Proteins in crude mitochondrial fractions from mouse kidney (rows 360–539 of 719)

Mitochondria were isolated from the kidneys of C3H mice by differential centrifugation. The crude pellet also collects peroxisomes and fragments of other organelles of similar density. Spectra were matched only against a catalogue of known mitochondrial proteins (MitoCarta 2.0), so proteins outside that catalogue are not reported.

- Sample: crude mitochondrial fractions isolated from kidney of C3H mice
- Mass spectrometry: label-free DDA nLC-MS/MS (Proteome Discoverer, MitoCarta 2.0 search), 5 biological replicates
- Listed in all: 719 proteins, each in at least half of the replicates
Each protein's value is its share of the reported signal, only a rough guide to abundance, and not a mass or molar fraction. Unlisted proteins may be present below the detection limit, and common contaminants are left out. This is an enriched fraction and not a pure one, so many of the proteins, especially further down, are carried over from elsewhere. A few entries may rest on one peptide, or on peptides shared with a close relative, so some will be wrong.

rank	gene	protein id	protein	abundance (ppm)	found in	usual location
360	Rhot2	Q8JZN7	Mitochondrial Rho GTPase 2	140	5/5	mitochondrion
361	Clpb	Q60649	Mitochondrial disaggregase	140	5/5	mitochondrion
362	Afg1l	Q3V384	AFG1-like ATPase	140	5/5	mitochondrion
363	Tsfm	Q9CZR8	Elongation factor Ts, mitochondrial	140	5/5	mitochondrion
364	Bckdhb	Q6P3A8	2-oxoisovalerate dehydrogenase subunit beta, mitochondrial	140	5/5	mitochondrion
365	Sirt5	Q8K2C6	NAD-dependent protein deacylase sirtuin-5, mitochondrial	140	5/5	mitochondrion and cytoplasm
366	NP_848914	NP_848914		140	5/5	
367	Armc10	Q9D0L7	Armadillo repeat-containing protein 10	140	5/5	endoplasmic reticulum and mitochondrion
368	Mrpl48	Q8JZS9	Large ribosomal subunit protein mL48	140	5/5	mitochondrion
369	Isoc2a	P85094	Isochorismatase domain-containing protein 2A	140	5/5	cytoplasm and nucleus
370	Tysnd1	Q9DBA6	Peroxisomal leader peptide-processing protease	140	5/5	peroxisome
371	Mtco2	P00405	Cytochrome c oxidase subunit 2	130	5/5	mitochondrion
372	Mpc2	Q9D023	Mitochondrial pyruvate carrier 2	130	5/5	mitochondrion
373	NP_038632	NP_038632		130	5/5	
374	Iba57	Q8CAK1	Iron-sulfur cluster assembly factor IBA57, mitochondrial	130	5/5	mitochondrion
375	Slc25a1	Q8JZU2	Tricarboxylate transport protein, mitochondrial	130	5/5	mitochondrion
376	Stoml2	Q99JB2	Stomatin-like protein 2, mitochondrial	130	5/5	cell membrane and mitochondrion
377	Ndufaf3	Q9JKL4	NADH dehydrogenase [ubiquinone] 1 alpha subcomplex assembly factor 3	130	5/5	nucleus and mitochondrion
378	Gcsh	Q91WK5	Glycine cleavage system H protein, mitochondrial	130	5/5	mitochondrion
379	Poldip2	Q91VA6	Polymerase delta-interacting protein 2	120	5/5	mitochondrion and nucleus
380	Otc	P11725	Ornithine transcarbamylase, mitochondrial	120	5/5	mitochondrion
381	Mrpl15	Q9CPR5	Large ribosomal subunit protein uL15m	120	5/5	mitochondrion
382	Letmd1	Q924L1	LETM1 domain-containing protein 1	120	5/5	mitochondrion and nucleus
383	Timm8a1	Q9WVA2	Mitochondrial import inner membrane translocase subunit Tim8 A	120	5/5	mitochondrion
384	Slirp	Q9D8T7	SRA stem-loop-interacting RNA-binding protein, mitochondrial	120	5/5	mitochondrion and nucleus
385	Mrrf	Q9D6S7	Ribosome-recycling factor, mitochondrial	120	5/5	mitochondrion
386	Ociad1	Q9CRD0	OCIA domain-containing protein 1	120	5/5	endosome
387	Rhot1	Q8BG51	Mitochondrial Rho GTPase 1	120	5/5	mitochondrion
388	Rdh13	Q8CEE7	Retinol dehydrogenase 13	120	5/5	mitochondrion
389	Ptges2	Q8BWM0	Prostaglandin E synthase 2	120	5/5	Golgi and nucleus
390	Echdc3	Q9D7J9	Enoyl-CoA hydratase domain-containing protein 3, mitochondrial	120	5/5	mitochondrion
391	Fdx1	P46656	Adrenodoxin, mitochondrial	120	5/5	mitochondrion
392	Coa3	Q9D2R6	Cytochrome c oxidase assembly factor 3 homolog, mitochondrial	120	5/5	mitochondrion
393	Dnajc11	Q5U458	DnaJ homolog subfamily C member 11	120	5/5	mitochondrion
394	Q8VE95	Q8VE95	UPF0598 protein C8orf82 homolog	120	5/5	
395	Slc25a35	Q5SWT3	Solute carrier family 25 member 35	120	5/5	mitochondrion
396	NP_444394	NP_444394		120	5/5	
397	Ssbp1	Q9CYR0	Single-stranded DNA-binding protein, mitochondrial	120	5/5	mitochondrion
398	Slc25a15	Q9WVD5	Mitochondrial ornithine transporter 1	110	5/5	mitochondrion
399	Rdh14	Q9ERI6	Retinol dehydrogenase 14	110	5/5	
400	Pdk2	Q9JK42	[Pyruvate dehydrogenase (acetyl-transferring)] kinase isozyme 2, mitochondrial	110	5/5	mitochondrion
401	Mrpl39	Q9JKF7	Large ribosomal subunit protein mL39	110	5/5	mitochondrion
402	Sco1	Q5SUC9	Protein SCO1 homolog, mitochondrial	110	5/5	mitochondrion
403	NP_080774	NP_080774		110	5/5	
404	NP_082195	NP_082195		110	5/5	
405	NP_001140162	NP_001140162		110	4/5	
406	Ppox	P51175	Protoporphyrinogen oxidase	110	5/5	mitochondrion
407	Mrpl1	Q99N96	Large ribosomal subunit protein uL1m	110	5/5	mitochondrion
408	Ccdc90b	Q8C3X2	Coiled-coil domain-containing protein 90B, mitochondrial	110	5/5	mitochondrion
409	Ndufaf4	Q9D1H6	NADH dehydrogenase [ubiquinone] 1 alpha subcomplex assembly factor 4	110	5/5	mitochondrion and membrane
410	Pdk4	O70571	[Pyruvate dehydrogenase (acetyl-transferring)] kinase isozyme 4, mitochondrial	100	5/5	mitochondrion
411	Mrpl28	Q9D1B9	Large ribosomal subunit protein bL28m	100	5/5	mitochondrion
412	Mrpl46	Q9EQI8	Large ribosomal subunit protein mL46	100	5/5	mitochondrion
413	Tkt	P40142	Transketolase	100	5/5	
414	Nme3	Q9WV85	Nucleoside diphosphate kinase 3	100	5/5	mitochondrion and cytoplasm
415	Lyplal1	Q3UFF7	Lysophospholipase-like protein 1	100	5/5	cytoplasm and cytosol
416	Ndufaf1	Q9CWX2	Complex I intermediate-associated protein 30, mitochondrial	98	5/5	mitochondrion
417	Mrps7	Q80X85	Small ribosomal subunit protein uS7m	98	5/5	mitochondrion
418	Mrpl2	Q9D773	Large ribosomal subunit protein uL2m	97	5/5	mitochondrion
419	Mrps35	Q8BJZ4	Small ribosomal subunit protein mS35	97	5/5	mitochondrion
420	Dnajc19	Q9CQV7	Mitochondrial import inner membrane translocase subunit TIM14	97	5/5	mitochondrion
421	Fundc2	Q9D6K8	FUN14 domain-containing protein 2	97	5/5	mitochondrion and nucleus
422	Tubb3	Q9ERD7	Tubulin beta-3 chain	96	5/5	cytoplasm and cytoskeleton
423	Mrpl14	Q9D1I6	Large ribosomal subunit protein uL14m	95	5/5	mitochondrion
424	Pdf	S4R2K0	Peptide deformylase, mitochondrial	95	5/5	mitochondrion
425	Uqcrh	P99028	Cytochrome b-c1 complex subunit 6, mitochondrial	95	5/5	mitochondrion
426	Abcb7	Q61102	Iron-sulfur clusters transporter ABCB7, mitochondrial	95	5/5	mitochondrion
427	Cox8a	Q64445	Cytochrome c oxidase subunit 8A, mitochondrial	93	5/5	mitochondrion
428	Tomm70	Q9CZW5	Mitochondrial import receptor subunit TOM70	93	5/5	mitochondrion
429	Gldc	Q91W43	Glycine dehydrogenase (decarboxylating), mitochondrial	91	5/5	mitochondrion
430	Pam16	Q9CQV1	Mitochondrial import inner membrane translocase subunit TIM16	90	5/5	mitochondrion
431	Prxl2a	Q9CYH2	Peroxiredoxin-like 2A	90	5/5	cytoplasm and secreted
432	Agk	Q9ESW4	Acylglycerol kinase, mitochondrial	89	5/5	mitochondrion
433	Tomm20	Q9DCC8	Mitochondrial import receptor subunit TOM20 homolog	88	5/5	mitochondrion
434	Mrps23	Q8VE22	Small ribosomal subunit protein mS23	87	5/5	mitochondrion
435	Timm10b	Q9WV96	Mitochondrial import inner membrane translocase subunit Tim10 B	86	4/5	mitochondrion
436	Hccs	P53702	Holocytochrome c-type synthase	85	5/5	mitochondrion and membrane
437	Hk2	O08528	Hexokinase-2	85	5/5	mitochondrion and cytoplasm
438	Vdac3	Q60931	Non-selective voltage-gated ion channel VDAC3	85	5/5	mitochondrion and membrane
439	Mrpl3	Q99N95	Large ribosomal subunit protein uL3m	82	5/5	mitochondrion
440	Emc2	Q9CRD2	ER membrane protein complex subunit 2	81	5/5	endoplasmic reticulum
441	NP_035597	NP_035597		81	5/5	
442	Ears2	Q9CXJ1	Nondiscriminating glutamyl-tRNA synthetase EARS2, mitochondrial	81	5/5	mitochondrion
443	Chchd1	Q9CQA6	Small ribosomal subunit protein mS37	80	5/5	mitochondrion and nucleus
444	Pxmp4	Q9JJW0	Peroxisomal membrane protein 4	79	5/5	peroxisome
445	NP_001161448	NP_001161448		79	5/5	
446	Hebp1	Q9R257	Heme-binding protein 1	79	5/5	cytoplasm
447	Prdx2	Q61171	Peroxiredoxin-2	78	5/5	cytoplasm
448	Rmdn3	Q3UJU9	Regulator of microtubule dynamics protein 3	77	5/5	mitochondrion and cytoplasm
449	Pck2	Q8BH04	Phosphoenolpyruvate carboxykinase [GTP], mitochondrial	76	5/5	mitochondrion
450	Tmlhe	Q91ZE0	Trimethyllysine dioxygenase, mitochondrial	75	4/5	mitochondrion
451	Sco2	Q8VCL2	Protein SCO2 homolog, mitochondrial	75	5/5	mitochondrion
452	Afg3l1	Q920A7	Mitochondrial inner membrane m-AAA protease component AFG3L1	75	5/5	mitochondrion
453	Me3	Q8BMF3	NADP-dependent malic enzyme, mitochondrial	74	5/5	mitochondrion
454	Fam162a	Q9D6U8	Protein FAM162A	74	5/5	mitochondrion
455	Oxnad1	Q8VE38	Oxidoreductase NAD-binding domain-containing protein 1	72	5/5	
456	Aldh1l1	Q8R0Y6	Cytosolic 10-formyltetrahydrofolate dehydrogenase	72	5/5	cytoplasm and cytosol
457	Nmnat3	Q99JR6	Nicotinamide/nicotinic acid mononucleotide adenylyltransferase 3	72	5/5	mitochondrion
458	Surf1	P09925	Surfeit locus protein 1	71	5/5	mitochondrion
459	Aldh1b1	Q9CZS1	Aldehyde dehydrogenase X, mitochondrial	70	5/5	mitochondrion
460	Mcat	Q8R3F5	Malonyl-CoA-acyl carrier protein transacylase, mitochondrial	70	5/5	mitochondrion
461	Synj2bp	Q9D6K5	Synaptojanin-2-binding protein	69	5/5	mitochondrion and cytoplasm
462	Aco1	P28271	Cytoplasmic aconitate hydratase	69	5/5	cytoplasm and cytosol
463	Fam136a	Q9CR98	Protein FAM136A	69	5/5	
464	Echdc1	Q9D9V3	Ethylmalonyl-CoA decarboxylase	68	5/5	cytoplasm and cytosol
465	Mrpl53	Q9D1H8	Large ribosomal subunit protein mL53	67	5/5	mitochondrion
466	Acox1	Q9R0H0	Peroxisomal acyl-coenzyme A oxidase 1	67	5/5	peroxisome
467	Yme1l1	O88967	ATP-dependent zinc metalloprotease YME1L1	66	5/5	mitochondrion
468	Coq7	P97478	NADPH-dependent 3-demethoxyubiquinone 3-hydroxylase, mitochondrial	65	5/5	mitochondrion
469	Cpt1b	Q924X2	Carnitine O-palmitoyltransferase 1, muscle isoform	64	5/5	mitochondrion
470	Coq4	Q8BGB8	Ubiquinone biosynthesis protein COQ4 homolog, mitochondrial	64	5/5	mitochondrion
471	Ndufaf8	A2AMZ4	NADH dehydrogenase [ubiquinone] 1 alpha subcomplex assembly factor 8	64	4/5	mitochondrion
472	Sfxn3	Q91V61	Sideroflexin-3	62	5/5	mitochondrion
473	Sccpdh	Q8R127	Saccharopine dehydrogenase-like oxidoreductase	62	5/5	
474	Maip1	Q8BHE8	m-AAA protease-interacting protein 1, mitochondrial	62	5/5	mitochondrion
475	Rars2	Q3U186	Probable arginine--tRNA ligase, mitochondrial	62	5/5	mitochondrion
476	Mtch1	Q791T5	Mitochondrial carrier homolog 1	61	5/5	mitochondrion
477	Mrpl47	Q8K2Y7	Large ribosomal subunit protein uL29m	61	5/5	mitochondrion
478	Ndufb11	O09111	NADH dehydrogenase [ubiquinone] 1 beta subcomplex subunit 11, mitochondrial	60	5/5	mitochondrion
479	Ndufb6	Q3UIU2	NADH dehydrogenase [ubiquinone] 1 beta subcomplex subunit 6	60	5/5	mitochondrion
480	Fis1	Q9CQ92	Mitochondrial fission 1 protein	60	5/5	mitochondrion and peroxisome
481	Bckdk	O55028	Branched-chain alpha-ketoacid dehydrogenase kinase	59	5/5	mitochondrion
482	Timm13	P62075	Mitochondrial import inner membrane translocase subunit Tim13	59	5/5	mitochondrion
483	Tomm5	B1AXP6	Mitochondrial import receptor subunit TOM5 homolog	59	4/5	mitochondrion
484	Cyp27a1	Q9DBG1	Sterol 26-hydroxylase, mitochondrial	58	5/5	mitochondrion
485	Ndufa3	Q9CQ91	NADH dehydrogenase [ubiquinone] 1 alpha subcomplex subunit 3	57	5/5	mitochondrion
486	Smim20	D3Z7Q2	Small integral membrane protein 20	57	5/5	mitochondrion and secreted
487	Txnrd1	Q9JMH6	Thioredoxin reductase 1, cytoplasmic	56	5/5	cytoplasm
488	Mrpl19	Q9D338	Large ribosomal subunit protein bL19m	56	5/5	mitochondrion
489	Mrps18a	Q99N85	Large ribosomal subunit protein mL66	55	5/5	mitochondrion
490	Mocs1	Q5RKZ7	Molybdenum cofactor biosynthesis protein 1	55	5/5	
491	Mrps17	Q9CQE3	Small ribosomal subunit protein uS17m	54	5/5	mitochondrion
492	Mrps16	Q9CPX7	Small ribosomal subunit protein bS16m	54	5/5	mitochondrion
493	Mpv17	P19258	Mitochondrial inner membrane protein Mpv17	54	5/5	mitochondrion
494	Acss3	Q14DH7	Acyl-CoA synthetase short-chain family member 3, mitochondrial	54	5/5	mitochondrion
495	Mrpl9	Q99N94	Large ribosomal subunit protein bL9m	54	5/5	mitochondrion
496	Coa6	Q8BGD8	Cytochrome c oxidase assembly factor 6 homolog	54	5/5	mitochondrion
497	Timm21	Q8CCM6	Mitochondrial import inner membrane translocase subunit Tim21	52	5/5	mitochondrion
498	Sfxn5	Q925N0	Sideroflexin-5	52	5/5	mitochondrion
499	Hscb	Q8K3A0	Iron-sulfur cluster co-chaperone protein HscB	52	5/5	cytoplasm and mitochondrion
500	Mgst3	Q9CPU4	Glutathione S-transferase 3, mitochondrial	51	5/5	mitochondrion
501	Dhrs7b	Q99J47	Dehydrogenase/reductase SDR family member 7B	50	4/5	endoplasmic reticulum
502	Grsf1	Q8C5Q4	G-rich sequence factor 1	50	5/5	mitochondrion
503	Prdx6	O08709	Peroxiredoxin-6	49	5/5	cytoplasm and lysosome
504	Mrpl58	Q8R035	Large ribosomal subunit protein mL62	48	5/5	mitochondrion
505	Mrps9	Q9D7N3	Small ribosomal subunit protein uS9m	48	5/5	mitochondrion
506	Sars2	Q9JJL8	Serine--tRNA ligase, mitochondrial	47	5/5	mitochondrion
507	NP_001177193	NP_001177193		47	5/5	
508	Dars2	Q8BIP0	Aspartate--tRNA ligase, mitochondrial	47	5/5	mitochondrion
509	Mrpl45	Q9D0Q7	Large ribosomal subunit protein mL45	46	5/5	mitochondrion
510	Aifm2	Q8BUE4	Ferroptosis suppressor protein 1	46	5/5	lipid droplet and cell membrane
511	Mrpl49	Q9CQ40	Large ribosomal subunit protein mL49	46	4/5	mitochondrion
512	Sfxn2	Q925N2	Sideroflexin-2	46	5/5	mitochondrion
513	Mrpl32	Q9DCI9	Large ribosomal subunit protein bL32m	46	5/5	mitochondrion
514	Coq3	Q8BMS4	Ubiquinone biosynthesis O-methyltransferase, mitochondrial	45	5/5	mitochondrion
515	Pdp2	Q504M2	[Pyruvate dehydrogenase [acetyl-transferring]]-phosphatase 2, mitochondrial	45	5/5	mitochondrion
516	Selenoo	Q9DBC0	Protein adenylyltransferase SelO, mitochondrial	44	5/5	mitochondrion
517	Mtres1	Q9CQF4	Mitochondrial transcription rescue factor 1	44	5/5	mitochondrion
518	Endog	O08600	Endonuclease G, mitochondrial	44	5/5	mitochondrion
519	Mrps26	Q80ZS3	Small ribosomal subunit protein mS26	44	5/5	mitochondrion
520	Hint1	P70349	Adenosine 5'-monophosphoramidase HINT1	44	5/5	cytoplasm and nucleus
521	Mrpl41	Q9CQN7	Large ribosomal subunit protein mL41	42	5/5	mitochondrion
522	Mrpl33	Q9CQP0	Large ribosomal subunit protein bL33m	42	5/5	mitochondrion
523	Mrps6	P58064	Small ribosomal subunit protein bS6m	41	5/5	mitochondrion
524	NP_001074509	NP_001074509		41	5/5	
525	NP_001139684	NP_001139684		40	5/5	
526	Aars2	Q14CH7	Alanine--tRNA ligase, mitochondrial	40	5/5	mitochondrion
527	Agxt	O35423	Alanine--glyoxylate aminotransferase	40	5/5	peroxisome and mitochondrion
528	Htra2	Q9JIY5	Serine protease HTRA2, mitochondrial	39	5/5	mitochondrion
529	Mcu	Q3UMR5	Calcium uniporter protein, mitochondrial	38	5/5	mitochondrion
530	Cbr2	P08074	Carbonyl reductase [NADPH] 2	38	5/5	mitochondrion
531	Pgam5	Q8BX10	Serine/threonine-protein phosphatase PGAM5, mitochondrial	37	5/5	mitochondrion
532	Ptcd3	Q14C51	Small ribosomal subunit protein mS39	37	5/5	mitochondrion
533	Tmem205	Q91XE8	Transmembrane protein 205	37	5/5	membrane
534	Mrpl42	Q9CPV3	Large ribosomal subunit protein mL42	36	5/5	mitochondrion
535	Acsl4	Q9QUJ7	Long-chain-fatty-acid--CoA ligase 4	36	5/5	mitochondrion and peroxisome
536	Them4	Q3UUI3	Acyl-coenzyme A thioesterase THEM4	36	5/5	cell membrane and cell projection
537	Nucb2	P81117	Nucleobindin-2	35	5/5	cytoplasm and perikaryon
538	Mrps27	Q8BK72	Small ribosomal subunit protein mS27	35	5/5	cytoplasm and mitochondrion
539	Uqcc2	Q9CQY6	Ubiquinol-cytochrome c reductase complex assembly factor 2	35	5/5	mitochondrion